Gpbp1l1 (Vasculin-like protein 1) in Mus musculus

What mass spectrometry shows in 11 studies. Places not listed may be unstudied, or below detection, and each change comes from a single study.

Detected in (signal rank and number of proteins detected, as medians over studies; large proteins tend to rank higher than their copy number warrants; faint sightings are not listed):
  embryonic stem cells: #4900 of 7200 (1 study)
  CD8+ T cells: #5300 of 7900 (1 study)

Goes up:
  Myc knockout vs control [splenic follicular B cells from mice, sorted and activated in culture with anti-IgM and IL-4 for 24 h]: 2.6-fold (n=3)
  LPS and IL-4 (24 h) vs naive [CD19+ B cells sorted from lymph nodes of adult C57BL/6 mice]: 2.9-fold (n=3)
  anti-CD40 (40 h) vs naive [B cells purified from lymph nodes of adult C57BL/6 mice]: 2.3-fold (n=3)
  anti-CD40 + IL-4 (40 h) vs naive [B cells purified from lymph nodes of adult C57BL/6 mice]: 3.8-fold (n=3)
  anti-IgM (40 h) vs naive [B cells purified from lymph nodes of adult C57BL/6 mice]: 2.7-fold (n=3)
  anti-IgM + anti-CD40 (40 h) vs naive [B cells purified from lymph nodes of adult C57BL/6 mice]: 3.7-fold (n=3); this study has 2 more such comparisons
  medium from Atg7 knockout adipocytes vs medium from wild type adipocytes, both on high-fat diet [medium conditioned for 24 h by gonadal white adipose tissue adipocytes from high-fat-diet-fed mice]: 1.9-fold (n=4)

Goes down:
  Compound 27 Elovl1 inhibitor (7 days) vs vehicle [membrane fraction of bone marrow cells from INR leukemic mice co-cultured with bone marrow endothelial cells]: 1.9-fold (n=3)
  24 h 2D culture of primary hepatocytes vs whole liver [primary hepatocytes isolated from liver of adult male C57BL/6NTac mice and 2D-cultured vs liver of adult male C57BL/6NTac mice]: quantified only in Liver (n=8)
  zygotene vs leptotene spermatocytes [sorted male germ cells from mouse testis]: 1.7-fold (n=3)

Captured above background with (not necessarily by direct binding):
  PSD95 intrabody-TurboID vs control TurboID, wild-type mice, 6 months [biotinylated proteins captured from hippocampal CA1 pyramidal neurons of mice]: quantified only in WT 6m PSD95 (n=4)

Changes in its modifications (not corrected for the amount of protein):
  S289 phosphorylation (Q6NZP2): insulin (100 nM, 10 min) vs no insulin, in dexamethasone-treated cells [mouse 3T3-L1 adipocytes differentiated in culture]: 2.9-fold higher (n=4)
  S289 phosphorylation (Q6NZP2): insulin (100 nM, 10 min) vs no insulin, in MPQ-treated cells [mouse 3T3-L1 adipocytes differentiated in culture]: 2.1-fold higher (n=4)
  S76 phosphorylation (Q6NZP2): MEK inhibitor vs DMSO [mouse Ba/F3 pro-B cells expressing JAK2 V617F]: 4.6-fold lower (n=4)
  T353 phosphorylation (Q6NZP2): chronic insulin vs untreated, both insulin-stimulated [mouse 3T3-L1 adipocytes differentiated in culture]: 1.7-fold higher (n=4)
  T353 phosphorylation (Q6NZP2): Ybx1 shRNA knockdown vs non-targeting shRNA [mouse Ba/F3 pro-B cells expressing JAK2 V617F]: quantified only in shNT control (n=4)
  T353 phosphorylation (Q6NZP2): HBSS starvation (1 h) vs fed DMEM, in ULK1-re-expressing cells [ULK1/ULK2 double knockout mouse embryonic fibroblasts]: 1.9-fold higher (n=5)